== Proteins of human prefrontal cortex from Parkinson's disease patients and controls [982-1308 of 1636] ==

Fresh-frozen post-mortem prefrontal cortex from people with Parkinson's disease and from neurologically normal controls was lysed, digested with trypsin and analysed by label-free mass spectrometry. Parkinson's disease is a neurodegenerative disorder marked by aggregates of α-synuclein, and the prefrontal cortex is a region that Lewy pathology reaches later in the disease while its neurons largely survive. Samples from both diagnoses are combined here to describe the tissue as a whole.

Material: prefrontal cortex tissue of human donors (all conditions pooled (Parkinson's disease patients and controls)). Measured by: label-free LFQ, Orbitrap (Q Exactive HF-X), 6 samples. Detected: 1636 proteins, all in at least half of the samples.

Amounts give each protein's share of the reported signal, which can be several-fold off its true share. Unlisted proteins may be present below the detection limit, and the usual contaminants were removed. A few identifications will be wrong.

982. Tubulin beta-2B chain (TUBB2B) [Q9BVA1]  31 ppm
983. Alpha-1-acid glycoprotein 2 (ORM2) [P19652]  31 ppm
984. Fibroblast growth factor 12 (FGF12) [P61328]  30 ppm
985. Serine/threonine-protein phosphatase 2A 56 kDa regulatory subunit epsilon isoform (PPP2R5E) [Q16537]  30 ppm
986. Heterogeneous nuclear ribonucleoproteins A2/B1 (HNRNPA2B1) [P22626]  30 ppm
987. Ras-related protein Rab-3C (RAB3C) [Q96E17]  30 ppm
988. Caytaxin (ATCAY) [Q86WG3]  30 ppm
989. Calcium-regulated heat-stable protein 1 (CARHSP1) [Q9Y2V2]  30 ppm
990. U6 snRNA-associated Sm-like protein LSm3 (LSM3) [P62310]  30 ppm
991. Protein disulfide-isomerase A4 (PDIA4) [P13667]  30 ppm
992. Proteasome subunit beta type-3 (PSMB3) [P49720]  29 ppm
993. Polyadenylate-binding protein 4 (PABPC4) [Q13310]  29 ppm
994. Proteasome activator complex subunit 2 (PSME2) [A0A087X1Z3]  29 ppm
995. Fibroblast growth factor 1 (FGF1) [P05230]  29 ppm
996. Opioid-binding protein/cell adhesion molecule (OPCML) [Q14982]  29 ppm
997. Neural cell adhesion molecule 2 (NCAM2) [O15394]  29 ppm
998. Disks large homolog 4 (DLG4) [P78352]  29 ppm
999. Syntaxin-12 (STX12) [Q86Y82]  29 ppm
1000. Contactin-associated protein-like 2 (CNTNAP2) [Q9UHC6]  29 ppm
1001. Zinc-alpha-2-glycoprotein (AZGP1) [P25311]  29 ppm
1002. Ras-related protein Ral-B (RALB) [P11234]  29 ppm
1003. Threonine--tRNA ligase 1, cytoplasmic (TARS1) [P26639]  29 ppm
1004. Cytochrome c oxidase subunit 5A, mitochondrial (COX5A) [H3BNX8]  29 ppm
1005. Voltage-dependent calcium channel subunit alpha-2/delta-1 (CACNA2D1) [P54289]  29 ppm
1006. Prefoldin subunit 4 (PFDN4) [E9PQY2]  29 ppm
1007. Nucleoside diphosphate kinase A (NME1) [P15531]  29 ppm
1008. Ferritin light chain (FTL) [P02792]  28 ppm
1009. Glycogen synthase kinase-3 alpha (GSK3A) [P49840]  28 ppm
1010. Small ribosomal subunit protein eS6 (RPS6) [P62753]  28 ppm
1011. LanC-like protein 2 (LANCL2) [Q9NS86]  27 ppm
1012. Serum amyloid P-component (APCS) [P02743]  27 ppm
1013. Cdc42 effector protein 4 (CDC42EP4) [Q9H3Q1]  27 ppm
1014. Protocadherin-1 (PCDH1) [Q08174]  27 ppm
1015. Small ribosomal subunit protein uS10 (RPS20) [P60866]  27 ppm
1016. N-acylneuraminate cytidylyltransferase (CMAS) [Q8NFW8]  27 ppm
1017. Lysosomal Pro-X carboxypeptidase (PRCP) [P42785]  27 ppm
1018. Heterogeneous nuclear ribonucleoprotein R (HNRNPR) [O43390]  27 ppm
1019. Queuosine 5'-phosphate N-glycosylase/hydrolase (QNG1) [Q5T6V5]  27 ppm
1020. MYG1 exonuclease (MYG1) [Q9HB07]  27 ppm
1021. Cysteine conjugate-beta lyase cytoplasmic (Glutamine transaminase K, kyneurenine aminotransferase), isoform CRA_b (KYAT1) [B7Z4W5]  26 ppm
1022. Protein phosphatase inhibitor 2 (PPP1R2) [P41236]  26 ppm
1023. 5'-deoxynucleotidase HDDC2 (HDDC2) [Q7Z4H3]  26 ppm
1024. Aminopeptidase B (RNPEP) [Q9H4A4]  26 ppm
1025. Large ribosomal subunit protein eL24 (RPL24) [P83731]  26 ppm
1026. Gamma-butyrobetaine dioxygenase (BBOX1) [O75936]  26 ppm
1027. Histone H2B (HIST1H2BN) [U3KQK0]  26 ppm
1028. cAMP-dependent protein kinase catalytic subunit beta (PRKACB) [P22694]  26 ppm
1029. Diphosphomevalonate decarboxylase (MVD) [P53602]  26 ppm
1030. Cullin-2 (CUL2) [Q13617]  26 ppm
1031. Small ribosomal subunit protein eS8 (RPS8) [P62241]  26 ppm
1032. NEDD8-activating enzyme E1 catalytic subunit (UBA3) [Q8TBC4]  25 ppm
1033. Maleylacetoacetate isomerase (GSTZ1) [O43708]  25 ppm
1034. Phosphoribosyl pyrophosphate synthase-associated protein 1 (PRPSAP1) [Q14558]  25 ppm
1035. Cytoplasmic dynein 1 light intermediate chain 2 (DYNC1LI2) [O43237]  25 ppm
1036. Secernin-2 (SCRN2) [J3QL71]  25 ppm
1037. 26S proteasome non-ATPase regulatory subunit 3 (PSMD3) [O43242]  25 ppm
1038. Complement component 1 Q subcomponent-binding protein, mitochondrial (C1QBP) [Q07021]  25 ppm
1039. Regulator of G-protein signaling 6 (RGS6) [P49758]  25 ppm
1040. NEDD8-activating enzyme E1 regulatory subunit (NAE1) [Q13564]  25 ppm
1041. Haloacid dehalogenase-like hydrolase domain-containing protein 3 (HDHD3) [Q9BSH5]  25 ppm
1042. Large ribosomal subunit protein eL22 (RPL22) [P35268]  25 ppm
1043. Sorbin and SH3 domain-containing protein 1 (SORBS1) [Q9BX66]  24 ppm
1044. Bis(5'-adenosyl)-triphosphatase (FHIT) [P49789]  24 ppm
1045. Cadherin-13 (CDH13) [P55290]  24 ppm
1046. Carboxypeptidase Q (CPQ) [Q9Y646]  24 ppm
1047. GTPase HRas (HRAS) [P01112]  24 ppm
1048. Trifunctional enzyme subunit alpha, mitochondrial (HADHA) [P40939]  24 ppm
1049. Cullin-1 (CUL1) [Q13616]  24 ppm
1050. Glutamate--cysteine ligase catalytic subunit (GCLC) [P48506]  24 ppm
1051. PI-PLC X domain-containing protein 3 (PLCXD3) [Q63HM9]  24 ppm
1052. Ras-related protein Rab-18 (RAB18) [Q9NP72]  24 ppm
1053. Acyl carrier protein, mitochondrial (NDUFAB1) [O14561]  24 ppm
1054. Small ribosomal subunit protein eS1 (RPS3A) [P61247]  24 ppm
1055. Peroxynitrite isomerase THAP4 (THAP4) [Q8WY91]  24 ppm
1056. Glucosamine-6-phosphate deaminase 2 (GNPDA2) [Q8TDQ7]  23 ppm
1057. Carboxypeptidase E (CPE) [P16870]  23 ppm
1058. Leucine-rich repeat-containing protein 47 (LRRC47) [Q8N1G4]  23 ppm
1059. BRISC complex subunit Abraxas 2 (ABRAXAS2) [Q15018]  23 ppm
1060. NAD-dependent protein deacetylase (SIRT2) [A0A087WYM3]  23 ppm
1061. Zinc finger C2HC domain-containing protein 1A (ZC2HC1A) [Q96GY0]  23 ppm
1062. Leukocyte surface antigen CD47 (CD47) [Q08722]  23 ppm
1063. Myeloid-derived growth factor (MYDGF) [Q969H8]  23 ppm
1064. Large ribosomal subunit protein eL15 (RPL15) [P61313]  23 ppm
1065. Signal transducing adapter molecule 1 (STAM) [Q92783]  22 ppm
1066. Synaptotagmin-7 (SYT7) [O43581]  22 ppm
1067. Sialate O-acetylesterase (SIAE) [Q9HAT2]  22 ppm
1068. Isocitrate dehydrogenase [NAD] subunit gamma, mitochondrial (IDH3G) [P51553]  22 ppm
1069. Caldesmon (CALD1) [Q05682]  22 ppm
1070. Adenylate kinase 2, mitochondrial (AK2) [P54819]  22 ppm
1071. Neuronal growth regulator 1 (NEGR1) [Q7Z3B1]  22 ppm
1072. Sodium/potassium-transporting ATPase subunit beta-2 (ATP1B2) [P14415]  22 ppm
1073. Vesicle-fusing ATPase (NSF) [P46459]  22 ppm
1074. Peptidyl-prolyl cis-trans isomerase NIMA-interacting 4 (PIN4) [Q9Y237]  22 ppm
1075. Cytochrome c oxidase subunit 4 isoform 1, mitochondrial (COX4I1) [P13073]  22 ppm
1076. Copper chaperone for superoxide dismutase (CCS) [O14618]  22 ppm
1077. CRACD-like protein (CRACDL) [Q6NV74]  22 ppm
1078. Succinate--CoA ligase [ADP-forming] subunit beta, mitochondrial (SUCLA2) [Q9P2R7]  22 ppm
1079. Cell adhesion molecule 3 (CADM3) [Q8N126]  22 ppm
1080. 5'-3' exonuclease PLD3 (PLD3) [Q8IV08]  22 ppm
1081. Apolipoprotein A-II (APOA2) [V9GYM3]  22 ppm
1082. Ras-related protein Rab-21 (RAB21) [Q9UL25]  21 ppm
1083. Hydroxysteroid dehydrogenase-like protein 2 (HSDL2) [Q6YN16]  21 ppm
1084. Pseudouridine-5'-phosphatase (PUDP) [Q08623]  21 ppm
1085. Sorting nexin-12 (SNX12) [A0A087X0R6]  21 ppm
1086. Eukaryotic translation initiation factor 5 (EIF5) [P55010]  21 ppm
1087. Ribonuclease T2 (RNASET2) [O00584]  21 ppm
1088. U6 snRNA-associated Sm-like protein LSm2 (LSM2) [Q9Y333]  21 ppm
1089. 40S ribosomal protein S15 (RPS15) [K7ELC2]  21 ppm
1090. Ubiquitin carboxyl-terminal hydrolase 7 (USP7) [Q93009]  20 ppm
1091. Guanine nucleotide-binding protein subunit gamma (GNG2) [G3V2N0]  20 ppm
1092. Hippocalcin-like protein 4 (HPCAL4) [Q9UM19]  20 ppm
1093. Rho-related GTP-binding protein RhoB (RHOB) [P62745]  20 ppm
1094. BTB/POZ domain-containing protein 8 (BTBD8) [Q5XKL5]  20 ppm
1095. AP-3 complex subunit delta-1 (AP3D1) [O14617]  20 ppm
1096. Dynactin subunit 3 (DCTN3) [O75935]  20 ppm
1097. Plasma protease C1 inhibitor (SERPING1) [P05155]  20 ppm
1098. Paraspeckle component 1 (PSPC1) [Q8WXF1]  20 ppm
1099. Putative hydroxypyruvate isomerase (HYI) [F6UJY1]  20 ppm
1100. Aldo-keto reductase family 1 member C3 (AKR1C3) [A0A0A0MSS8]  20 ppm
1101. Small nuclear ribonucleoprotein Sm D3 (SNRPD3) [P62318]  20 ppm
1102. Adenylyl cyclase-associated protein 2 (CAP2) [P40123]  19 ppm
1103. Protein phosphatase methylesterase 1 (PPME1) [Q9Y570]  19 ppm
1104. Large ribosomal subunit protein P2 (RPLP2) [P05387]  19 ppm
1105. ATP-dependent 6-phosphofructokinase, liver type (PFKL) [P17858]  19 ppm
1106. Sorting nexin (SNX6) [A0A0A0MRI2]  19 ppm
1107. Eukaryotic translation initiation factor 3 subunit J (EIF3J) [O75822]  19 ppm
1108. PEST proteolytic signal-containing nuclear protein (PCNP) [Q8WW12]  19 ppm
1109. Damage-control phosphatase ARMT1 (ARMT1) [Q9H993]  19 ppm
1110. Protein piccolo (PCLO) [Q9Y6V0]  19 ppm
1111. TATA-binding protein-associated factor 2N (TAF15) [Q92804]  19 ppm
1112. Chromobox protein homolog 1 (CBX1) [P83916]  19 ppm
1113. Protein SGT1 homolog (SUGT1) [Q9Y2Z0]  19 ppm
1114. Beta-hexosaminidase (HEXA) [H3BP20]  19 ppm
1115. CUGBP Elav-like family member 2 (CELF2) [A0A0J9YXJ0]  19 ppm
1116. AP-3 complex subunit beta-2 (AP3B2) [Q13367]  19 ppm
1117. ELAV-like protein (ELAVL4) [A0A0R4J2E6]  19 ppm
1118. Small ribosomal subunit protein eS17 (RPS17) [P08708]  19 ppm
1119. Small ribosomal subunit protein uS3 (RPS3) [P23396]  18 ppm
1120. Small ribosomal subunit protein uS13 (RPS18) [P62269]  18 ppm
1121. Small ribosomal subunit protein eS28 (RPS28) [P62857]  18 ppm
1122. Kynurenine--oxoglutarate transaminase 3 (KYAT3) [Q6YP21]  18 ppm
1123. 3-hydroxyacyl-CoA dehydrogenase type-2 (HSD17B10) [Q99714]  18 ppm
1124. Phosphopentomutase (PGM2) [Q96G03]  18 ppm
1125. Phosphatidylinositol transfer protein beta isoform (PITPNB) [P48739]  18 ppm
1126. Small ribosomal subunit protein uS11 (RPS14) [P62263]  18 ppm
1127. Disco-interacting protein 2 homolog B (DIP2B) [Q9P265]  18 ppm
1128. Large ribosomal subunit protein uL30 (RPL7) [P18124]  18 ppm
1129. Probable bifunctional dTTP/UTP pyrophosphatase/methyltransferase protein (ASMTL) [O95671]  18 ppm
1130. Sulfite oxidase, mitochondrial (SUOX) [P51687]  17 ppm
1131. Quinone oxidoreductase-like protein 1 (CRYZL1) [O95825]  17 ppm
1132. Ras-related protein Rap-2a (RAP2A) [P10114]  17 ppm
1133. Spermine synthase (SMS) [P52788]  17 ppm
1134. Serine/threonine-protein phosphatase CPPED1 (CPPED1) [Q9BRF8]  17 ppm
1135. Heterogeneous nuclear ribonucleoprotein U-like protein 2 (HNRNPUL2) [Q1KMD3]  17 ppm
1136. U6 snRNA-associated Sm-like protein LSm6 (LSM6) [P62312]  17 ppm
1137. Serpin B9 (SERPINB9) [P50453]  17 ppm
1138. Serine protease HTRA2, mitochondrial (HTRA2) [O43464]  17 ppm
1139. Chloride intracellular channel protein 4 (CLIC4) [Q9Y696]  17 ppm
1140. Inositol-3-phosphate synthase 1 (ISYNA1) [Q9NPH2]  17 ppm
1141. V-type proton ATPase subunit (ATP6V0D1) [F5GYQ1]  17 ppm
1142. Adenylosuccinate lyase (ADSL) [P30566]  17 ppm
1143. UDP-glucose 4-epimerase (GALE) [Q14376]  17 ppm
1144. Glutaryl-CoA dehydrogenase, mitochondrial (GCDH) [Q92947]  16 ppm
1145. Vacuolar protein sorting-associated protein 26B (VPS26B) [Q4G0F5]  16 ppm
1146. Nucleolar protein 3 (NOL3) [O60936]  16 ppm
1147. Trifunctional enzyme subunit beta, mitochondrial (HADHB) [P55084]  16 ppm
1148. 2-oxoglutarate dehydrogenase, mitochondrial (OGDH) [E9PCR7]  16 ppm
1149. Nicotinate phosphoribosyltransferase (NAPRT) [G5E977]  16 ppm
1150. Small ribosomal subunit protein uS9 (RPS16) [P62249]  16 ppm
1151. Nucleosome assembly protein 1-like 1 (NAP1L1) [P55209]  16 ppm
1152. Alpha-ketoglutarate dehydrogenase component 4 (KGD4) [P82909]  16 ppm
1153. Leucine-rich alpha-2-glycoprotein (LRG1) [P02750]  16 ppm
1154. Ubiquitin recognition factor in ER-associated degradation protein 1 (UFD1) [Q92890]  16 ppm
1155. Ubiquitin carboxyl-terminal hydrolase 15 (USP15) [Q9Y4E8]  16 ppm
1156. Glycolipid transfer protein (GLTP) [Q9NZD2]  16 ppm
1157. Fibulin-1 (FBLN1) [B1AHL2]  16 ppm
1158. 26S proteasome non-ATPase regulatory subunit 11 (PSMD11) [O00231]  16 ppm
1159. Peflin (PEF1) [Q9UBV8]  16 ppm
1160. MAP7 domain-containing protein 2 (MAP7D2) [Q96T17]  16 ppm
1161. Eukaryotic translation initiation factor 3 subunit I (EIF3I) [Q13347]  16 ppm
1162. Charged multivesicular body protein 4b (CHMP4B) [Q9H444]  16 ppm
1163. COP9 signalosome complex subunit 7b (COPS7B) [Q9H9Q2]  16 ppm
1164. ADP/ATP translocase 2 (SLC25A5) [P05141]  16 ppm
1165. Serine hydrolase RBBP9 (RBBP9) [O75884]  16 ppm
1166. Dynein light chain roadblock-type 1 (DYNLRB1) [B1AKR6]  16 ppm
1167. N-acyl-aromatic-L-amino acid amidohydrolase (carboxylate-forming) (ACY3) [Q96HD9]  16 ppm
1168. Large ribosomal subunit protein uL3 (RPL3) [P39023]  16 ppm
1169. Arf-GAP with GTPase, ANK repeat and PH domain-containing protein 3 (AGAP3) [Q96P47]  16 ppm
1170. Pigment epithelium-derived factor (SERPINF1) [P36955]  16 ppm
1171. Heterogeneous nuclear ribonucleoprotein A1 (HNRNPA1) [P09651]  15 ppm
1172. Nectin-1 (NECTIN1) [Q15223]  15 ppm
1173. ATP-dependent RNA helicase DDX1 (DDX1) [Q92499]  15 ppm
1174. Aggrecan core protein (ACAN) [P16112]  15 ppm
1175. Excitatory amino acid transporter 2 (SLC1A2) [P43004]  15 ppm
1176. CaM kinase-like vesicle-associated protein (CAMKV) [Q8NCB2]  15 ppm
1177. Septin-5 (SEPTIN5) [Q99719]  15 ppm
1178. Pyridoxal phosphate homeostasis protein (PLPBP) [O94903]  15 ppm
1179. UPF0696 protein C11orf68 (C11orf68) [Q9H3H3]  15 ppm
1180. Branched-chain-amino-acid aminotransferase, cytosolic (BCAT1) [P54687]  15 ppm
1181. Soluble lamin-associated protein of 75 kDa (FAM169A) [Q9Y6X4]  15 ppm
1182. Presequence protease, mitochondrial (PITRM1) [Q5JRX3]  15 ppm
1183. Receptor-type tyrosine-protein phosphatase delta (PTPRD) [P23468]  15 ppm
1184. ATP synthase F(1) complex subunit delta, mitochondrial (ATP5F1D) [P30049]  15 ppm
1185. Phosphoserine phosphatase (PSPH) [P78330]  15 ppm
1186. Cyclin-Y (CCNY) [Q8ND76]  15 ppm
1187. Small ribosomal subunit protein eS24 (RPS24) [P62847]  15 ppm
1188. Protein S100-A6 (S100A6) [P06703]  15 ppm
1189. 5'-nucleotidase domain-containing protein 1 (NT5DC1) [Q5TFE4]  15 ppm
1190. Leucine zipper transcription factor-like protein 1 (LZTFL1) [Q9NQ48]  15 ppm
1191. Alpha-actinin-2 (ACTN2) [P35609]  15 ppm
1192. U8 snoRNA-decapping enzyme (NUDT16) [Q96DE0]  15 ppm
1193. Density-regulated protein (DENR) [O43583]  15 ppm
1194. Large ribosomal subunit protein uL11 (RPL12) [P30050]  15 ppm
1195. Catenin delta-2 (CTNND2) [Q9UQB3]  15 ppm
1196. Neudesin (NENF) [Q9UMX5]  14 ppm
1197. Protein S100-A4 (S100A4) [P26447]  14 ppm
1198. 60S ribosomal protein L18 (RPL18) [J3QQ67]  14 ppm
1199. Contactin-associated protein 1 (CNTNAP1) [P78357]  14 ppm
1200. Dystroglycan 1 (DAG1) [Q14118]  14 ppm
1201. Antithrombin-III (SERPINC1) [P01008]  14 ppm
1202. Arginine--tRNA ligase, cytoplasmic (RARS1) [P54136]  14 ppm
1203. Protein phosphatase 1 regulatory subunit 1A (PPP1R1A) [Q13522]  14 ppm
1204. Coagulation factor XIII A chain (F13A1) [P00488]  14 ppm
1205. 3'(2'),5'-bisphosphate nucleotidase 1 (BPNT1) [O95861]  14 ppm
1206. Fructose-2,6-bisphosphatase TIGAR (TIGAR) [Q9NQ88]  14 ppm
1207. Microtubule-associated protein 1S (MAP1S) [Q66K74]  14 ppm
1208. Cathepsin Z (CTSZ) [Q9UBR2]  14 ppm
1209. Eukaryotic translation initiation factor 6 (EIF6) [P56537]  14 ppm
1210. Large ribosomal subunit protein uL4 (RPL4) [P36578]  14 ppm
1211. Protein CREG1 (CREG1) [O75629]  14 ppm
1212. Dual specificity calcium/calmodulin-dependent 3',5'-cyclic nucleotide phosphodiesterase 1A (PDE1A) [P54750]  14 ppm
1213. Discs, large homolog 3 (Neuroendocrine-dlg, Drosophila), isoform CRA_b (DLG3) [Q5JUW8]  14 ppm
1214. N-alpha-acetyltransferase 15, NatA auxiliary subunit (NAA15) [Q9BXJ9]  14 ppm
1215. Small ribosomal subunit protein eS7 (RPS7) [P62081]  14 ppm
1216. Eukaryotic translation initiation factor 1 (EIF1) [K7EM18]  14 ppm
1217. G protein-regulated inducer of neurite outgrowth 3 (GPRIN3) [Q6ZVF9]  14 ppm
1218. Oligoribonuclease, mitochondrial (REXO2) [Q9Y3B8]  14 ppm
1219. U6 snRNA-associated Sm-like protein LSm4 (LSM4) [V9GZ56]  13 ppm
1220. CYFIP-related Rac1 interactor A (CYRIA) [Q9H0Q0]  13 ppm
1221. Probable ATP-dependent RNA helicase DDX17 (DDX17) [A0A1W2PQ51]  13 ppm
1222. MAP7 domain-containing protein 1 (MAP7D1) [Q3KQU3]  13 ppm
1223. Coiled-coil domain-containing protein 124 (CCDC124) [Q96CT7]  13 ppm
1224. Twinfilin-2 (TWF2) [Q6IBS0]  13 ppm
1225. Catenin beta-1 (CTNNB1) [P35222]  13 ppm
1226. Acyl-coenzyme A thioesterase 9, mitochondrial (ACOT9) [Q9Y305]  13 ppm
1227. Epidermal growth factor receptor substrate 15-like 1 (EPS15L1) [Q9UBC2]  13 ppm
1228. Small ribosomal subunit protein eS26 (RPS26) [P62854]  13 ppm
1229. Vesicle-associated membrane protein 1 (VAMP1) [P23763]  13 ppm
1230. Cytochrome c oxidase subunit 5B, mitochondrial (COX5B) [P10606]  13 ppm
1231. Neurogranin (NRGN) [Q92686]  13 ppm
1232. Secernin-3 (SCRN3) [Q0VDG4]  13 ppm
1233. Charged multivesicular body protein 1b (CHMP1B) [Q7LBR1]  13 ppm
1234. Glutamate decarboxylase 2 (GAD2) [Q05329]  13 ppm
1235. Small ribosomal subunit protein eS10 (RPS10) [P46783]  13 ppm
1236. Lumican (LUM) [P51884]  13 ppm
1237. Poly(rC)-binding protein 2 (PCBP2) [Q15366]  13 ppm
1238. Programmed cell death protein 6 (PDCD6) [O75340]  13 ppm
1239. Copine-3 (CPNE3) [O75131]  13 ppm
1240. Large ribosomal subunit protein uL2 (RPL8) [P62917]  13 ppm
1241. Selenide, water dikinase 1 (SEPHS1) [P49903]  13 ppm
1242. Bcl2-associated agonist of cell death (BAD) [Q92934]  13 ppm
1243. Dihydrolipoyllysine-residue acetyltransferase component of pyruvate dehydrogenase complex, mitochondrial (DLAT) [P10515]  13 ppm
1244. MARCKS-related protein (MARCKSL1) [P49006]  13 ppm
1245. Sodium/potassium-transporting ATPase subunit alpha-2 (ATP1A2) [P50993]  13 ppm
1246. Small ribosomal subunit protein eS25 (RPS25) [P62851]  12 ppm
1247. Methionine aminopeptidase 2 (METAP2) [P50579]  12 ppm
1248. Procathepsin L (CTSL) [P07711]  12 ppm
1249. ADP-ribosylation factor-binding protein GGA1 (GGA1) [Q9UJY5]  12 ppm
1250. 60S ribosomal protein L32 (RPL32) [F8W727]  12 ppm
1251. Thiamine-triphosphatase (THTPA) [Q9BU02]  12 ppm
1252. Heterogeneous nuclear ribonucleoprotein A3 (HNRNPA3) [P51991]  12 ppm
1253. V-type proton ATPase 16 kDa proteolipid subunit c (ATP6V0C) [P27449]  12 ppm
1254. Monoglyceride lipase (MGLL) [A0A0C4DFN3]  12 ppm
1255. Large ribosomal subunit protein eL13 (RPL13) [P26373]  12 ppm
1256. Fructose-bisphosphate aldolase B (ALDOB) [P05062]  12 ppm
1257. 26S proteasome non-ATPase regulatory subunit 1 (PSMD1) [A0A087WW66]  12 ppm
1258. N-acetylglucosamine-6-sulfatase (GNS) [F6S8M0]  12 ppm
1259. U6 snRNA-associated Sm-like protein LSm1 (LSM1) [O15116]  12 ppm
1260. Succinate--CoA ligase [ADP/GDP-forming] subunit alpha, mitochondrial (SUCLG1) [P53597]  12 ppm
1261. Heterogeneous nuclear ribonucleoprotein A/B (HNRNPAB) [Q99729]  12 ppm
1262. Glycogen phosphorylase, liver form (PYGL) [P06737]  12 ppm
1263. Ubiquitin-conjugating enzyme E2 Z (UBE2Z) [Q9H832]  12 ppm
1264. Aspartyl aminopeptidase (DNPEP) [E7ETB3]  12 ppm
1265. 26S proteasome non-ATPase regulatory subunit 7 (PSMD7) [P51665]  12 ppm
1266. Agrin (AGRN) [O00468]  12 ppm
1267. Probable ATP-dependent RNA helicase DDX6 (DDX6) [P26196]  12 ppm
1268. DCN1-like protein 1 (DCUN1D1) [Q96GG9]  12 ppm
1269. Cytoplasmic FMR1-interacting protein 1 (CYFIP1) [Q7L576]  12 ppm
1270. Transcription factor BTF3 (BTF3) [P20290]  12 ppm
1271. AP-3 complex subunit mu-2 (AP3M2) [P53677]  12 ppm
1272. Unconventional myosin-Va (MYO5A) [Q9Y4I1]  12 ppm
1273. Protein PALS2 (PALS2) [Q9NZW5]  11 ppm
1274. Non-selective voltage-gated ion channel VDAC1 (VDAC1) [P21796]  11 ppm
1275. Phenazine biosynthesis-like domain-containing protein (PBLD) [P30039]  11 ppm
1276. Maturin (MTURN) [Q8N3F0]  11 ppm
1277. Thymocyte nuclear protein 1 (THYN1) [Q9P016]  11 ppm
1278. ATP synthase peripheral stalk subunit OSCP, mitochondrial (ATP5PO) [P48047]  11 ppm
1279. 1-phosphatidylinositol 4,5-bisphosphate phosphodiesterase gamma-1 (PLCG1) [P19174]  11 ppm
1280. Serine/arginine-rich splicing factor 3 (SRSF3) [P84103]  11 ppm
1281. Lysosome-associated membrane glycoprotein 2 (LAMP2) [P13473]  11 ppm
1282. ADP-ribose glycohydrolase MACROD1 (MACROD1) [Q9BQ69]  11 ppm
1283. Cytoskeleton-associated protein 5 (CKAP5) [Q14008]  11 ppm
1284. Intersectin-1 (ITSN1) [Q15811]  11 ppm
1285. Serine/threonine-protein phosphatase PP1-alpha catalytic subunit (PPP1CA) [P62136]  11 ppm
1286. Protein LZIC (LZIC) [Q8WZA0]  11 ppm
1287. Poly [ADP-ribose] polymerase 1 (PARP1) [P09874]  11 ppm
1288. 40S ribosomal protein S15a (H3BN98)  11 ppm
1289. 26S proteasome non-ATPase regulatory subunit 10 (PSMD10) [O75832]  11 ppm
1290. Ras-related protein Rab-6C (RAB6C) [Q9H0N0]  11 ppm
1291. Large ribosomal subunit protein eL6 (RPL6) [Q02878]  11 ppm
1292. Protein lin-7 homolog C (LIN7C) [Q9NUP9]  11 ppm
1293. Acetyl-coenzyme A synthetase 2-like, mitochondrial (ACSS1) [Q9NUB1]  11 ppm
1294. Small nuclear ribonucleoprotein E (SNRPE) [P62304]  11 ppm
1295. Ras suppressor protein 1 (RSU1) [Q15404]  11 ppm
1296. Neogenin (NEO1) [Q92859]  10 ppm
1297. 40S ribosomal protein S9 (RPS9) [A0A024R4M0]  10 ppm
1298. Receptor expression-enhancing protein 2 (REEP2) [Q9BRK0]  10 ppm
1299. Pyruvate dehydrogenase protein X component, mitochondrial (PDHX) [O00330]  10 ppm
1300. Kinesin-like protein KIF1A (KIF1A) [Q12756]  10 ppm
1301. U1 small nuclear ribonucleoprotein A (SNRPA) [P09012]  10 ppm
1302. Sepiapterin reductase (SPR) [P35270]  10 ppm
1303. Protein-glutamine gamma-glutamyltransferase 2 (TGM2) [P21980]  10 ppm
1304. Peptidyl-prolyl cis-trans isomerase FKBP2 (FKBP2) [P26885]  10 ppm
1305. Histone-lysine N-methyltransferase SETD7 (SETD7) [Q8WTS6]  10 ppm
1306. Nuclear receptor coactivator 7 (NCOA7) [Q8NI08]  10 ppm
1307. Ras GTPase-activating-like protein IQGAP1 (IQGAP1) [P46940]  10 ppm
1308. Vacuolar protein sorting-associated protein 26A (VPS26A) [O75436]  10 ppm